# Staphylococcus aureus SAUSA300_1369 Pyridine nucleotide-disulfide oxidoreductase

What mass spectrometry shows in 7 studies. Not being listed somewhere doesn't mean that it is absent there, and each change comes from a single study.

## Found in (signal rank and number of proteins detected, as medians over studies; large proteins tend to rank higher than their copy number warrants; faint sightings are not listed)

cultured cells [no. 540 of 1400 (7 studies, 290 to 770)]

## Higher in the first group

6 µM L15 (5 h) vs DMSO — Staphylococcus aureus USA300 Lac (JE2) cells — 1.9× (n=4)

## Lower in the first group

6 h vs 3 h of growth — secreted proteins from Staphylococcus aureus USA300 LAC cultures grown in TSB — 1.5× (n=4)
16 h vs 3 h of growth — secreted proteins from Staphylococcus aureus USA300 LAC cultures grown in TSB — quantified only in 3 h (n=4)
growth on bovine serum vs growth on BHI — Staphylococcus aureus JE2 (MRSA) cultures grown on agar — 2.3× (n=5)
growth in milk vs growth on BHI — Staphylococcus aureus JE2 (MRSA) cultures grown on agar — 1.8× (n=5)